# MGAL_10B005528 Large ribosomal subunit protein uL6, Mytilus galloprovincialis

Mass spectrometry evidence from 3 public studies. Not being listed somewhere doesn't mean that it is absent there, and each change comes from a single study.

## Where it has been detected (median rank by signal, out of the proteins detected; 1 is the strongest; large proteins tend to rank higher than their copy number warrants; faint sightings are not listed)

* gill — no. 300 of 3600 (1 study)
* oocytes — no. 280 of 2700 (1 study)
* hemocytes — no. 360 of 1100 (1 study)